Title: Exercise-trained versus sedentary mouse triceps muscle proteome

Whole triceps muscle from exercise-trained mice was compared with that of sedentary mice. Endurance-type training drives mitochondrial biogenesis in skeletal muscle, increasing oxidative capacity and typically shifting metabolism away from glycolysis toward fatty acid oxidation.

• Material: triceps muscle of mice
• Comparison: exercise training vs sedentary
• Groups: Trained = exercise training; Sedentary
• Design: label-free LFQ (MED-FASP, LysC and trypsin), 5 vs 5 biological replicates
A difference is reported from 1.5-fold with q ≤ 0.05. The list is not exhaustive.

Of 2077 proteins compared, 121 were higher and 78 lower in “Trained” than in “Sedentary”.

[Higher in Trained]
• Nes [4.4x, 5/5 agree, q=0.02]
• Pptc7 [3.9x, 5/5 agree, q=0.0003]
• Eif2b4 [3.7x, 3/3 agree, q=0.001]
• Eif4g2 [3x, 5/5 agree, q=0.003]
• Lama5 [2.9x, 5/5 agree, q=0.0008]
• Chchd10 [2.9x, 3/3 agree, q=0.009]
• S100a4 [2.8x, 5/5 agree, q=0.02]
• Mat2a [2.8x, 5/5 agree, q=0.02]
• Ppp3cb [2.8x, 4/4 agree, q=0.01]
• Eea1 [2.7x, 3/3 agree, q=0.006]
• Epb41l2 [2.7x, 5/5 agree, q=0.005]
• Prpf8 [2.5x, 5/5 agree, q=0.005]
• Pak2 [2.5x, 5/5 agree, q=0.02]
• Pls3 [2.4x, 5/5 agree, q=0.04]
• Tmed4 [2.3x, 3/3 agree, q=0.007]
• Ssb [2.3x, 5/5 agree, q=0.03]
• Akt2 [2.3x, 5/5 agree, q=0.03]
• Hyou1 [2.2x, 5/5 agree, q=0.002]
• Coro1c [2.2x, 5/5 agree, q=0.01]
• Cul1 [2.2x, 3/3 agree, q=0.009]
• FAM120A [2.2x, 5/5 agree, q=0.001]
• Ndufaf3 [2.2x, 5/5 agree, q=0.007]
• Cox7a1 [2.1x, 5/5 agree, q=0.0001]
• Ifi204 [2.1x, 4/4 agree, q=0.02]
• Romo1 [2.1x, 5/5 agree, q=0.001]
• Asah1 [2.1x, 5/5 agree, q=0.05]
• G3bp2 [2.1x, 5/5 agree, q=0.01]
• Rbmx [2.1x, 5/5 agree, q=0.01]
• Bdh1 [2.1x, 5/5 agree, q=0.0005]
• Flnb [2.1x, 5/5 agree, q=0.04]
• Sh3glb1 [2x, 5/5 agree, q=0.04]
• Plin3 [2x, 5/5 agree, q=0.0003]
• Srsf1 [2x, 4/5 agree, q=0.03]
• Cilp2 [2x, 5/5 agree, q=0.01]
• Ndufa11 [2x, 5/5 agree, q=0.0005]
• Ddt [2x, 5/5 agree, q=0.0009]
• Ttll12 [2x, 5/5 agree, q=0.05]
• Hsdl2 [1.9x, 5/5 agree, q=0.0002]
• Arcn1 [1.8x, 4/5 agree, q=0.01]
• Zyx [1.8x, 2/2 agree, q=0.03]
• Taco1 [1.8x, 5/5 agree, q=0.0002]
• Cpt1b [1.8x, 5/5 agree, q=0.004]
• Tagln2 [1.8x, 5/5 agree, q=0.0003]
• Ndufb8 [1.8x, 5/5 agree, q=8e-05]
• Atp5mf [1.8x, 5/5 agree, q=0.0004]
• Tmx3 [1.8x, 5/5 agree, q=0.03]
• Ndufs8 [1.8x, 5/5 agree, q=8e-05]
• Ndufc2 [1.8x, 5/5 agree, q=8e-05]
• Fhl1 [1.8x, 5/5 agree, q=0.0005]
• Tnnc1 [1.8x, 5/5 agree, q=0.04]
• Sdhd [1.8x, 5/5 agree, q=0.05]
• Ckmt2 [1.8x, 5/5 agree, q=6e-05]
• Etfdh [1.8x, 5/5 agree, q=4e-05]
• Vps26a [1.8x, 4/4 agree, q=0.006]
• Xirp2 [1.8x, 5/5 agree, q=0.03]
• Atp5pf [1.7x, 5/5 agree, q=0.0003]
• Ech1 [1.7x, 5/5 agree, q=0.0003]
• Ndufs7 [1.7x, 5/5 agree, q=0.0003]
• Cox6b1 [1.7x, 5/5 agree, q=0.0002]
• Mybbp1a [1.7x, 5/5 agree, q=0.01]
• Tf [1.7x, 5/5 agree, q=0.01]
• Mlycd [1.7x, 5/5 agree, q=0.02]
• Srsf7 [1.7x, 5/5 agree, q=0.01]
• Sdhc [1.7x, 5/5 agree, q=0.0002]
• Slc25a22 [1.7x, 5/5 agree, q=0.02]
• Tmem65 [1.7x, 5/5 agree, q=0.01]
• Slirp [1.7x, 5/5 agree, q=0.002]
• Cav3 [1.7x, 5/5 agree, q=0.002]
• Pgm5 [1.7x, 5/5 agree, q=0.01]
• H1-5 [1.7x, 5/5 agree, q=0.0009]
• Ywhaq [1.7x, 5/5 agree, q=0.003]
• Gbe1 [1.6x, 5/5 agree, q=0.0003]
• Timm10 [1.6x, 4/4 agree, q=0.04]
• Cd9 [1.6x, 5/5 agree, q=0.03]
• Eci1 [1.6x, 5/5 agree, q=0.0001]
• Fbn1 [1.6x, 5/5 agree, q=0.0004]
• Ldhb [1.6x, 5/5 agree, q=0.0004]
• Slc16a1 [1.6x, 5/5 agree, q=0.001]
• Hacd1 [1.6x, 5/5 agree, q=0.003]
• Uqcrq [1.6x, 5/5 agree, q=0.003]
• Tomm22 [1.6x, 5/5 agree, q=0.004]
• Kgd4 [1.6x, 5/5 agree, q=0.006]
• Acadl [1.6x, 5/5 agree, q=5e-05]
• Slc25a5 [1.6x, 5/5 agree, q=0.0004]
• Cryab [1.6x, 5/5 agree, q=6e-05]
• Cluh [1.6x, 5/5 agree, q=0.002]
• Myh2 [1.6x, 5/5 agree, q=0.0002]
• Cox4i1 [1.6x, 5/5 agree, q=6e-05]
• Ddx17 [1.6x, 5/5 agree, q=0.03]
• Ctsd [1.6x, 5/5 agree, q=0.02]
• Hadhb [1.6x, 5/5 agree, q=8e-05]
• Cd36 [1.6x, 5/5 agree, q=0.006]
• Ndufb7 [1.6x, 5/5 agree, q=0.0004]
• Cdc37 [1.6x, 4/4 agree, q=0.05]
• Cisd1 [1.6x, 5/5 agree, q=0.002]
• Acp6 [1.6x, 4/4 agree, q=0.003]
• Marcks [1.5x, 5/5 agree, q=0.005]
• Lmo7 [1.5x, 5/5 agree, q=0.003]
• Ak3 [1.5x, 5/5 agree, q=0.001]
• Slc25a20 [1.5x, 5/5 agree, q=0.0005]
• Baiap2 [1.5x, 3/3 agree, q=0.03]
• Acsl1 [1.5x, 5/5 agree, q=0.0003]
• Hibch [1.5x, 5/5 agree, q=0.0008]
• Uqcrh [1.5x, 5/5 agree, q=0.007]
• Fam162a [1.5x, 5/5 agree, q=0.02]
• Hspa1b/Hspa1a [1.5x, 5/5 agree, q=0.0008]
• Acaa2 [1.5x, 5/5 agree, q=0.0006]
• Ndufs4 [1.5x, 5/5 agree, q=0.0004]
• Atp5pd [1.5x, 5/5 agree, q=0.0002]
• Ndufb9 [1.5x, 5/5 agree, q=0.003]
• Col4a1 [1.5x, 5/5 agree, q=0.02]
• Ndufb4 [1.5x, 5/5 agree, q=0.0005]

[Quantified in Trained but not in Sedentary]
• Sspn (Sarcospan) [5/5 replicates]
• Ppm1a (Protein phosphatase 1A) [4/5 replicates]
• Ppp2r5a (Serine/threonine-protein phosphatase 2A 56 kDa regulatory subunit alpha isoform) [4/5 replicates]
• Marchf5 (E3 ubiquitin-protein ligase MARCHF5) [4/5 replicates]
• Tnpo1 (Transportin-1) [4/5 replicates]
• Sh3bgrl3 (SH3 domain-binding glutamic acid-rich-like protein 3) [4/5 replicates]
• Shmt1 (Serine hydroxymethyltransferase, cytosolic) [5/5 replicates]
• Fnta (Protein farnesyltransferase/geranylgeranyltransferase type-1 subunit alpha) [5/5 replicates]
• Ahnak2 [4/5 replicates]

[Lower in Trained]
• Ubr2 [5.3x, 4/4 agree, q=0.0007]
• Ube3c [5.2x, 4/4 agree, q=0.006]
• Copa [4.8x, 5/5 agree, q=0.0009]
• Serpina3m [4.5x, 4/4 agree, q=0.0002]
• Fitm2 [4x, 2/2 agree, q=0.02]
• Ptges3 [3.7x, 4/4 agree, q=0.003]
• Rap1gap2 [2.8x, 3/3 agree, q=0.002]
• Aprt [2.5x, 4/4 agree, q=0.008]
• Hnrnpab [2.5x, 5/5 agree, q=0.02]
• Ddx21 [2.4x, 5/5 agree, q=0.0005]
• Tnnt2 [2.2x, 2/2 agree, q=0.0006]
• Banf1 [2.1x, 5/5 agree, q=0.04]
• Rpl21 [2.1x, 5/5 agree, q=0.0009]
• Psmb3 [2x, 5/5 agree, q=0.002]
• Ranbp2 [2x, 5/5 agree, q=0.03]
• Csnk2a1 [2x, 3/3 agree, q=0.03]
• Dynlrb1 [2x, 4/4 agree, q=0.003]
• Pdcl3 [1.9x, 5/5 agree, q=0.0007]
• Cbx1 [1.9x, 2/2 agree, q=0.04]
• Prkacb [1.9x, 5/5 agree, q=0.003]
• Myh15 [1.9x, 4/5 agree, q=0.02]
• Egfr [1.9x, 4/4 agree, q=0.003]
• Pfdn2 [1.8x, 3/3 agree, q=0.02]
• Ssr4 [1.8x, 3/3 agree, q=0.03]
• Gng5 [1.8x, 5/5 agree, q=0.007]
• Hp1bp3 [1.8x, 5/5 agree, q=0.0006]
• Art3 [1.8x, 5/5 agree, q=0.0004]
• Rab1a [1.8x, 5/5 agree, q=0.0002]
• Crip1 [1.8x, 5/5 agree, q=0.02]
• Dtd1 [1.8x, 5/5 agree, q=0.008]
• Cops5 [1.8x, 5/5 agree, q=0.001]
• Pvalb [1.7x, 5/5 agree, q=0.0004]
• Qars1 [1.7x, 5/5 agree, q=0.0009]
• Inhca [1.7x, 5/5 agree, q=0.004]
• Aimp2 [1.7x, 5/5 agree, q=0.0007]
• Rps13 [1.7x, 5/5 agree, q=0.0003]
• RtcA [1.7x, 5/5 agree, q=0.004]
• Alg3 [1.7x, 4/4 agree, q=0.02]
• Prelp [1.7x, 5/5 agree, q=0.02]
• Rpl9 [1.7x, 5/5 agree, q=0.004]
• Psmd7 [1.7x, 5/5 agree, q=0.001]
• Sntb2 [1.7x, 4/4 agree, q=0.03]
• Tiprl [1.7x, 3/3 agree, q=0.04]
• Mylk2 [1.7x, 5/5 agree, q=0.0001]
• Nek7 [1.7x, 5/5 agree, q=0.009]
• Oxsr1 [1.7x, 5/5 agree, q=8e-05]
• H2ac20/Hist2h2aa1/H2ac21 [1.7x, 5/5 agree, q=0.004]
• Blmh [1.7x, 5/5 agree, q=0.0002]
• Ube2l3 [1.7x, 5/5 agree, q=0.0002]
• Psma1 [1.6x, 5/5 agree, q=0.0003]
• Memo1 [1.6x, 5/5 agree, q=0.04]
• Tbc1d17 [1.6x, 5/5 agree, q=0.007]
• Glo1 [1.6x, 5/5 agree, q=0.0007]
• Tpp1 [1.6x, 4/5 agree, q=0.02]
• Atox1 [1.6x, 4/4 agree, q=0.02]
• Lims1 [1.6x, 4/4 agree, q=0.04]
• Mapk14 [1.6x, 5/5 agree, q=0.0004]
• Cisd3 [1.6x, 5/5 agree, q=0.001]
• Sumo2/Sumo3 [1.6x, 4/4 agree, q=0.05]
• Abcc9 [1.6x, 5/5 agree, q=0.004]
• Psip1 [1.6x, 5/5 agree, q=0.05]
• Lap3 [1.6x, 5/5 agree, q=0.02]
• Xpo7 [1.6x, 5/5 agree, q=0.04]
• Ptbp1 [1.6x, 5/5 agree, q=0.04]
• Gapdh [1.6x, 5/5 agree, q=8e-05]
• Mat2b [1.5x, 5/5 agree, q=0.01]
• Rab1b [1.5x, 5/5 agree, q=0.02]
• Rpl3 [1.5x, 5/5 agree, q=0.006]
• Mif [1.5x, 5/5 agree, q=0.0002]
• Eri3 [1.5x, 5/5 agree, q=0.009]
• Nptn [1.5x, 4/4 agree, q=0.02]
• Prps1 [1.5x, 5/5 agree, q=0.002]
• Rpia [1.5x, 5/5 agree, q=0.002]
• Rpl38 [1.5x, 5/5 agree, q=0.02]
• Arl1 [1.5x, 5/5 agree, q=0.01]
• Me1 [1.5x, 5/5 agree, q=0.002]
• Myoz3 [1.5x, 5/5 agree, q=0.001]
• Man2a2 [1.5x, 5/5 agree, q=0.005]

Several proteins rising with training are mitochondrial, including the complex I assembly factor Ndufaf3, the muscle isoform of cytochrome c oxidase subunit 7A, Chchd10, the import receptor Tomm22 and the fatty acid oxidation enzymes Cpt1b and Acaa2, and mitochondrial proteins as a class shift upward. GAPDH is lower in trained muscle, consistent with a move toward oxidative metabolism.